Title: Mus musculus Rab3d Ras-related protein Rab-3D

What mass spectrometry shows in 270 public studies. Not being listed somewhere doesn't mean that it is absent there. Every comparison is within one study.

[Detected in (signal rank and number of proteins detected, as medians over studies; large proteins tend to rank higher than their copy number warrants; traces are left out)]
bone marrow inflammatory monocytes | no. 210 of 6700 (1 study)
germinal vesicle oocytes | no. 160 of 3800 (2 studies, 140 to 190)
lacrimal gland | no. 120 of 1500 (1 study)
mini-oocytes | no. 260 of 6000 (1 study)
metaphase II oocytes | no. 140 of 1600 (1 study)
intestinal crypt (Paneth cell-enriched) | no. 110 of 1000 (1 study)
Paneth cells (Mus musculus with Salmonella enterica) | no. 250 of 4600 (1 study)
Paneth cells | no. 260 of 4600 (1 study)
striatum | no. 310 of 6100 (4 studies, 160 to 1200)
dentate gyrus | no. 310 of 4700 (1 study)
bone marrow neutrophils | no. 290 of 4000 (3 studies, 170 to 690)
nucleus accumbens | no. 290 of 3400 (2 studies, 240 to 340)
2-cell embryo | no. 230 of 1800 (2 studies, 130 to 330)
lung neutrophils | no. 380 of 4000 (2 studies, 290 to 470)
1-cell embryo | no. 280 of 2000 (2 studies, 120 to 440)
spinal cord macrophages | no. 590 of 8400 (1 study)
pancreas | no. 460 of 4800 (4 studies, 190 to 1200)
full-grown oocytes | no. 380 of 3200 (2 studies, 140 to 620)
gastric epithelial cells | no. 450 of 4400 (1 study)
midbrain | no. 510 of 5100 (1 study)
4-cell embryo | no. 310 of 1700 (4 studies, 150 to 460)
MII oocytes | no. 470 of 3800 (4 studies, 180 to 2500)
kidney glomerulus | no. 800 of 8800 (1 study)
submandibular gland | no. 530 of 3900 (1 study)
visceral adipose tissue | no. 690 of 6300 (2 studies, 670 to 710)
cornea | no. 300 of 1100 (1 study)
pancreatic islets | no. 670 of 5700 (6 studies, 110 to 1400)
blood myeloid cells | no. 690 of 6000 (1 study)
blood basophils | no. 560 of 3700 (1 study)
sublingual gland | no. 570 of 3900 (1 study)
8-cell embryo | no. 420 of 1900 (4 studies, 180 to 1100)
subcutaneous adipose tissue | no. 800 of 6200 (2 studies, 780 to 820)
stomach | no. 900 of 7700 (3 studies, 810 to 1100)
gonadal white adipocytes | no. 920 of 7600 (1 study)
cortex | no. 780 of 5400 (2 studies, 520 to 1100)
oocytes and preimplantation embryos | no. 550 of 2600 (1 study)
oocytes | no. 570 of 2800 (6 studies, 180 to 1900)
thoracic aorta | no. 1000 of 7900 (1 study)
tenocytes | no. 910 of 6200 (1 study)
pancreatic cancer cells | no. 1000 of 7100 (1 study)
colon epithelial cells | no. 980 of 5800 (4 studies, 660 to 2000)
frontal cortex | no. 820 of 4000 (2 studies, 360 to 1300)
large intestine | no. 1100 of 7300 (1 study)
MIN6 cells | no. 1200 of 8300 (1 study)
spinal cord | no. 720 of 2700 (2 studies, 360 to 1100)
cerebellum | no. 1200 of 6700 (4 studies, 480 to 4800)
intestinal epithelial cells | no. 1200 of 7300 (1 study)
synovial fluid | no. 650 of 2000 (1 study)
microglia | no. 1200 of 6300 (7 studies, 68 to 3500)
adipose tissue | no. 1200 of 6500 (1 study)
calvaria | no. 1000 of 4600 (1 study)
saliva | no. 810 of 2700 (1 study)
Purkinje cells | no. 820 of 2600 (1 study)
forearm bone | no. 1300 of 6400 (1 study)
prostate | no. 940 of 3100 (2 studies, 910 to 970)
intestinal smooth muscle | no. 530 of 960 (1 study)
subcutaneous white adipose tissue | no. 1300 of 5900 (2 studies, 940 to 1700)
late 2-cell embryo | no. 1300 of 5200 (2 studies, 540 to 2000)
Hoxb8-derived neutrophils | no. 1100 of 3900 (1 study)
forebrain | no. 1600 of 7600 (1 study)
pelvis | no. 1400 of 6100 (1 study)
cecal submucosal edema | no. 830 of 2100 (1 study)
hematopoietic progenitor cells | no. 1500 of 6600 (1 study)
bone marrow | no. 1600 of 7600 (2 studies, 1100 to 2100)
hippocampal CA pyramidal cell layer | no. 1100 of 3800 (1 study)
colon | no. 1100 of 3700 (10 studies, middle half 970 to 1300)
femur | no. 1500 of 6200 (1 study)
paw skin | no. 1600 of 6900 (2 studies, 1100 to 2100)
distal colon | no. 1500 of 6000 (1 study)
cortical neurons | no. 1400 of 4700 (3 studies, 750 to 1600)
aorta | no. 1400 of 4800 (1 study)
pancreatic cancer organoids | no. 1500 of 5100 (1 study)
tendon | no. 1200 of 3600 (1 study)
embryonic cerebral cortex | no. 1600 of 6200 (2 studies, 1000 to 2200)
late 1-cell embryo | no. 1500 of 5200 (2 studies, 530 to 2500)
pancreatic epithelial cells | no. 1500 of 5400 (1 study)
proximal colon | no. 1700 of 5900 (1 study)
Neuro-2a cells | no. 1900 of 7200 (2 studies, 1400 to 2300)
alveolar type 2 cells | no. 1300 of 3700 (1 study)
gonadal adipose tissue | no. 1800 of 6400 (1 study)
colon epithelium (Mus musculus with Citrobacter rodentium) | no. 1800 of 6300 (1 study)
dentate gyrus granule cell layer | no. 1400 of 3700 (1 study)
bone marrow-derived macrophages | no. 1800 of 6300 (6 studies, 490 to 3300)
skin | no. 1600 of 5100 (2 studies, 1100 to 2200)
brown adipose tissue | no. 1500 of 4500 (6 studies, 1100 to 2400)
mast cells | no. 1900 of 6600 (1 study)
peritoneal macrophages | no. 1900 of 6800 (1 study)
morula | no. 1200 of 2400 (4 studies, 720 to 1500)
brain | no. 1800 of 6100 (13 studies, middle half 980 to 3300)
spinal cord stem cell cultures | no. 2100 of 7700 (1 study)
peritoneal mast cells | no. 1600 of 4700 (1 study)
adult worm (Schistosoma mansoni with Mus musculus) | no. 860 of 1300 (1 study)
brain endothelial cells | no. 1800 of 5500 (1 study)
T cells | no. 2200 of 7400 (1 study)
glomerulus | no. 1800 of 5000 (2 studies, 1100 to 2400)
cerebral cortex | no. 2100 of 6800 (3 studies, 530 to 5400)
bone marrow-derived dendritic cells | no. 1400 of 2900 (2 studies)
bone marrow-derived dendritic cells (Mus musculus with Murine coronavirus) | no. 1400 of 2600 (1 study)
neuroblastoma tumor | no. 2500 of 8200 (2 studies, 1500 to 3400)
epididymal white adipose tissue | no. 2000 of 5300 (2 studies, 1900 to 2100)
γδT17 cells | no. 2200 of 6100 (1 study)
intestine | no. 2500 of 7800 (2 studies, 1700 to 3300)
sciatic nerve | no. 2400 of 7000 (3 studies, 2300 to 2400)
nucleus pulposus | no. 1900 of 4300 (1 study)
small intestine | no. 2300 of 6000 (2 studies, 2100 to 2400)
lung fibroblasts | no. 2500 of 7100 (1 study)
naive CD4+ T cells | no. 1800 of 3800 (1 study)
alveolar macrophages | no. 1900 of 4000 (1 study)
back skin | no. 1800 of 3600 (1 study)
superior mesenteric artery | no. 1500 of 2400 (1 study)
ileum | no. 2400 of 6100 (1 study)
Hoxb8-derived macrophages | no. 2200 of 5100 (2 studies, 1600 to 2800)
cortico-hippocampal neurons | no. 2000 of 4000 (1 study)
cardiomyocytes | no. 2400 of 5500 (1 study)
cortical thymic epithelial cells | no. 1700 of 2900 (1 study)
hepatoma cells | no. 3000 of 8600 (1 study)
cytotoxic T cells | no. 2700 of 6800 (3 studies, 2500 to 3900)
preosteoclasts | no. 2500 of 5600 (1 study)
lung | no. 2700 of 6300 (14 studies, middle half 2100 to 3100)
liver-recruited macrophages | no. 2400 of 4600 (1 study)
thymus | no. 3200 of 7900 (2 studies, 1800 to 4500)
colon (Mus musculus with Citrobacter rodentium) | no. 2500 of 4700 (1 study)
rectus femoris muscle | no. 1900 of 2700 (1 study)
small intestine epithelium | no. 2500 of 4900 (1 study)
BV-2 cells | no. 3000 of 7100 (2 studies, 1500 to 4600)
heart | no. 2600 of 5100 (6 studies, 1900 to 3700)
macrophages | no. 2700 of 5500 (2 studies, 1700 to 3700)
forepaw | no. 2100 of 3500 (1 study)
embryonic fibroblasts | no. 3100 of 7300 (6 studies, 1200 to 5400)
jejunum | no. 3200 of 7600 (2 studies, 3200 to 3300)
peritoneal exudate cells | no. 2600 of 4700 (1 study)
primary neurons | no. 3600 of 9200 (1 study)
cultured microglia | no. 3200 of 7000 (1 study)
heart left ventricle | no. 2700 of 5100 (1 study)
bone marrow monocytes | no. 2500 of 4100 (1 study)
splenic red pulp macrophages | no. 3200 of 6400 (1 study)
ovary | no. 3600 of 7900 (1 study)
liver | no. 3300 of 6400 (13 studies, middle half 3000 to 3600)
intestinal organoids | no. 3000 of 5300 (2 studies, 2300 to 3700)
skeletal muscle | no. 3300 of 6600 (2 studies, 3200 to 3500)
fibroblasts | no. 3700 of 7900 (1 study)
lung tumor | no. 2800 of 4400 (1 study)
lineage-negative bone marrow cells | no. 2700 of 4000 (1 study)
skin fibroblasts | no. 3100 of 5400 (1 study)
natural killer cells | no. 2900 of 4600 (2 studies, 2800 to 3000)
RAW264.7 cells | no. 3100 of 5100 (2 studies, 3000 to 3200)
liver sinusoidal endothelial cells | no. 3500 of 6500 (1 study)
AML cells | no. 3300 of 5600 (1 study)
kidney | no. 4000 of 7900 (5 studies, 2700 to 4800)
leukemia stem cells | no. 3500 of 6100 (2 studies, 2100 to 4900)
CD8+ T cells | no. 3900 of 7200 (2 studies, 3300 to 4500)
B16 cells | no. 3500 of 5600 (1 study)
IMG microglial cells | no. 4100 of 7700 (2 studies, 3300 to 5000)
J774A.1 cells | no. 3700 of 5900 (1 study)
spleen | no. 4400 of 8200 (6 studies, 2400 to 5900)
C2C12 cells | no. 4200 of 7200 (1 study)
MutuDC cells | no. 4000 of 6400 (1 study)
Hepa 1-6 cells | no. 4400 of 7800 (1 study)
mammary xenograft tumor (Homo sapiens with Mus musculus) | no. 4800 of 8100 (1 study)
MH22a cells | no. 4400 of 6300 (1 study)
blood progenitor cells | no. 5000 of 8300 (1 study)
ML-1 cells | no. 4700 of 7000 (1 study)
glomeruli | no. 5600 of 9700 (1 study)

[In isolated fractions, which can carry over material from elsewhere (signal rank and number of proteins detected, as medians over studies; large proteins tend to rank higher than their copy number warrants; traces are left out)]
striatum, synaptosomes | no. 140 of 7800 (1 study)
hippocampus, synaptosomes | no. 160 of 5000 (3 studies, 26 to 180)
hippocampus, cytosol | no. 250 of 7800 (1 study)
cerebral cortex, synaptosomes | no. 260 of 8100 (1 study)
cerebral cortex, cytosol | no. 290 of 8200 (1 study)
inferior colliculus, synaptosome-enriched P2 fraction | no. 260 of 4700 (1 study)
lung, extracellular vesicles | no. 230 of 3600 (1 study)
frontal cortex, synaptosomes | no. 280 of 3000 (1 study)
cortical neurons, membranes | no. 330 of 2100 (1 study)
cortical neuron neurites, neurites | no. 490 of 4500 (1 study)
bone marrow, membranes | no. 700 of 8500 (1 study)
cortical neuron soma, soma | no. 660 of 5800 (1 study)
bone marrow neutrophils, neutrophil extracellular traps | no. 980 of 4600 (1 study)
gonadal white adipocytes, culture medium | no. 1800 of 6900 (1 study)

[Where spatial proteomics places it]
plasma membrane | cortical neurons

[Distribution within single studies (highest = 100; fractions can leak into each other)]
1-cell embryo 100, 2-cell embryo 95, germinal vesicle oocytes 86, metaphase II oocytes 84, down to morula 8
intestinal crypt (Paneth cell-enriched) 100, intestinal smooth muscle 13, intestinal villus 6
4-cell embryo 100, late 1-cell embryo 79, late 2-cell embryo 77, MII oocytes 62, down to blastocyst 6
brain 100, stomach 30, large intestine 23, subcutaneous white adipose tissue 14, down to spleen 5
dorsal spinal cord 100, paw skin 34, sciatic nerve 14, dorsal root ganglion 2
olfactory bulb 100, hippocampus 97, striatum 96, septum 95, down to cerebellum 44
fractions of 4T1 cells: 2800 g pellet 100, large extracellular vesicles 78, small extracellular vesicles 59, blebbisomes 41, down to motile vesicles 12

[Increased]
anti-CD40 (40 h) vs naive, in B cells purified from lymph nodes of adult C57BL/6 mice: 3.2x (n=3)
anti-CD40 + IL-4 (40 h) vs naive, in B cells purified from lymph nodes of adult C57BL/6 mice: 3.8x (n=3)
anti-IgM (40 h) vs naive, in B cells purified from lymph nodes of adult C57BL/6 mice: 4.3x (n=3)
anti-IgM + anti-CD40 (40 h) vs naive, in B cells purified from lymph nodes of adult C57BL/6 mice: 2.7x (n=3)
anti-IgM + anti-CD40 + IL-4 (40 h) vs naive, in B cells purified from lymph nodes of adult C57BL/6 mice: 2.1x (n=3)
4 weeks vs 1 week of age, in brain of C57BL/6J mice: 4.3x (n=9)
24 h starvation vs untreated, in cultured Kras-driven mouse cancer cells (PMXS vector control line): 1.3x (n=3)
wild-type C. rodentium-attached cells (6 dpi) vs uninfected, in EpCAM+ colonic epithelial cells sorted from distal colon of C57BL/6 mice: 1.4x (n=3)
CRM12 C. rodentium-attached cells (6 dpi) vs uninfected, in EpCAM+ colonic epithelial cells sorted from distal colon of C57BL/6 mice: 1.4x (n=3)
heterozygous Chchd10 mutant knock-in vs wild type, in heart tissue of mice: 1.6x (n=4)
day 4 neutrophils vs day 0 progenitors, control cells, in neutrophils differentiated from mouse Hoxb8 cells for 4 days vs mouse Hoxb8 cell-derived progenitors, before differentiation: 26x (n=3)
high-fat diet-induced obesity vs chow-fed control, in inguinal white adipose tissue of adult male C57BL/6J mice: 1.5x (n=5)
Slc33a1 knockout with empty vector vs Slc33a1 cDNA add-back, in Slc33a1 knockout KPK mouse lung cancer cells: 1.4x (n=3)
CCl4 vs olive oil control, in liver of male C57BL/6 mice: 1.9x (n=3)
hepatocyte-specific Atg7 knockout vs control, in cytoplasmic fraction of livers from 3-month-old C57BL/6 mice: 8x
hepatocyte Atg7 knockout with p62 S351A vs control, in cytoplasmic fraction of livers from 3-month-old C57BL/6 mice: 6.6x
tirapazamine-resistant subline (kept in 5 µM tirapazamine) vs parental line, in mouse MH22a hepatoma cells: 1.3x (n=3)
APP NL-G-F knock-in vs wild type, 12 months old, in CD11b-positive microglia isolated from cerebrum of mice: 1.9x (n=3)
postnatal day 15 vs day 10, in oocytes isolated from mouse ovaries: 5.8x (n=6)
IFN-γ activation vs resting, in phagosomes isolated from RAW264.7 mouse macrophages: 1.7x (n=3)
imiquimod with vehicle gel vs vehicle gel only, in back skin of adult mice: 1.6x (n=6)

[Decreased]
8-cell embryo vs 4-cell embryo, in mouse oocytes and preimplantation embryos: 2.6x (n=3)
Eif4a1 knockout vs wild type, in splenic B cells from Cd23-cre mice activated for 24 h on CD40L-expressing feeder cells with IL-4: quantified only in Control (n=3)
activated vs naive, in primary B cells from mouse lymph nodes: quantified only in Naive (n=3)
blastocyst vs full-grown oocyte, in blastocysts from C57BL/6J female x PWK/PhJ male mice, cultured in vitro from 8-cell embryos vs full-grown oocytes of C57BL/6J female mice: quantified only in Full-grown oocyte (n=2)
Candida albicans infection (5 days) vs PBS injection, in flow-sorted bone marrow neutrophils of adult mice: 1.6x (n=3)
FOXK1 overexpression vs empty vector, both activated with CD3/CD28 for 24 h, in primary CD4+ T cells from mice transduced with a Foxk1 vector vs primary CD4+ T cells from mice transduced with an empty vector: 1.5x (n=4)
FOXK1 overexpression vs empty vector, both activated with CD3/CD28 for 48 h, in primary CD4+ T cells from mice transduced with a Foxk1 vector vs primary CD4+ T cells from mice transduced with an empty vector: 1.8x (n=4)
DSS-induced colitis vs healthy control, in colon of adult C57BL/6 mice: 1.6x (n=2)
DSS colitis day 10 vs healthy, in decellularized extracellular matrix of colon from mice: 1.6x (n=5)
chronic restraint stress vs no stress, both on Western diet, in frontal cortex of adult male C57BL/6 mice: quantified only in Western diet (n=8)
LPS (24 h) vs untreated, in Kdm5b knockout cells, in immortalized adult-derived mouse microglial (IMG) cells: 1.7x (n=3)
AML1-ETO-driven vs MLL-AF9-driven leukemia, in leukemia stem cell-enriched GFP+Kit+ bone marrow cells from mice transplanted with LSK cells transduced with an oncogene: 1.6x (n=4)
NPLC0393 vs no NPLC0393, both with CCl4, in liver of male C57BL/6 mice: 1.5x (n=3)
p62 T352A knock-in vs p62 wild type, both with hepatocyte Atg7 knockout, in cytoplasmic fraction of livers from 3-month-old C57BL/6 mice: 5.7x
4F mini-oocytes (day 21) vs in vivo fully grown oocytes, in oocyte-like cells (mini-oocytes) induced in culture from mouse embryonic stem cells vs fully grown oocytes collected from ovaries of mice: 2.3x (n=3)
8F mini-oocytes (day 21) vs in vivo fully grown oocytes, in oocyte-like cells (mini-oocytes) induced in culture from mouse embryonic stem cells vs fully grown oocytes collected from ovaries of mice: 3.2x (n=3)
morula vs 8-cell embryo, in mouse oocytes and pre-implantation embryos, zona pellucida removed: 7.7x (n=2)
postnatal day 5 vs day 2, in oocytes isolated from mouse ovaries: 3.2x (n=6)
early pachytene vs zygotene spermatocytes, in sorted male germ cells from mouse testis: 1.9x (n=3)

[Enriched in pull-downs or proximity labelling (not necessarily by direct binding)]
APEX2 labeling vs APEX2-negative control, in streptavidin pull-downs from striatum of adult mice with APEX2 expressed in dopaminergic neurons: 6.3x (n=4)

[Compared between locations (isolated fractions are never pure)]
MoVes vs small EVs, in extracellular vesicles from mouse 4T1 breast cancer cells: 4.1x lower (n=3)
MoVes vs large EVs, in extracellular vesicles from mouse 4T1 breast cancer cells: 6.8x lower (n=3)
isolated brain endothelial cells vs full brain tissue, in Mus musculus: 2x lower (n=4)
cerebellum vs frontal cortex, in Mus musculus: 1.7x lower (n=8)
dorsal spinal cord vs dorsal root ganglia, in Mus musculus: 41x higher (n=6)
crypt region (Paneth cell-enriched) vs villi, in laser-capture microdissected regions of mouse small intestine: 13x higher (n=3)
crypt region (Paneth cell-enriched) vs smooth muscle, in laser-capture microdissected regions of mouse small intestine: 5.6x higher (n=3)
villi vs crypts, both pair-fed, in Mus musculus: 2.4x lower (n=7)
liver vs brain, in Mus musculus: 1.5x lower (n=2)
sorted mast cells vs total peritoneal exudate cells, in Mus musculus: 3.4x higher (n=6)
exosomes vs parental cell lysate, in Mus musculus T-cell blasts: 7.1x higher (n=3)
tendon vs central muscle, in soleus muscle of mice, dissected into parts: quantified only in tendon (n=4)
tendon vs muscle-tendon junction, in soleus muscle of mice, dissected into parts: quantified only in tendon (n=4)

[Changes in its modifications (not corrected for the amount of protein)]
S10 phosphorylation (P35276): BCNU and auranofin (2 h) vs untreated, both stimulated with insulin, in 3T3-L1 adipocytes differentiated in culture from fibroblasts: 3.2x higher (n=4)
S10 phosphorylation (P35276): insulin stimulation vs no insulin, both untreated, in 3T3-L1 adipocytes differentiated in culture from fibroblasts: quantified only in control insulin (n=4)
S10 phosphorylation (P35276): insulin (100 nM, 10 min) vs no insulin, in control cells, in mouse 3T3-L1 adipocytes differentiated in culture: 22x higher (n=6)
S10 phosphorylation (P35276): insulin (100 nM, 10 min) vs no insulin, in MPQ-treated cells, in mouse 3T3-L1 adipocytes differentiated in culture: quantified only in MPQ insulin (n=4)
S10 phosphorylation (P35276): chronic insulin vs untreated, both insulin-stimulated, in mouse 3T3-L1 adipocytes differentiated in culture: 14x lower (n=4)
S10 phosphorylation (P35276): TNF vs untreated, both insulin-stimulated, in mouse 3T3-L1 adipocytes differentiated in culture: 2.1x lower (n=4)
S10 phosphorylation (P35276): antimycin A vs untreated, both insulin-stimulated, in mouse 3T3-L1 adipocytes differentiated in culture: 1.9x lower (n=4)